**Felis catus EIF3K (Eukaryotic translation initiation factor 3 subunit K)**

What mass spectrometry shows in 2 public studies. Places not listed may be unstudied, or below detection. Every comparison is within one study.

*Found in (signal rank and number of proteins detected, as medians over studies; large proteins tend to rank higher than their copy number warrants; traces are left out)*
* oocytes [#1000 of 3200 (1 study)]
* renal cortex [#1300 of 2600 (1 study)]
* renal medulla [#1600 of 2400 (1 study)]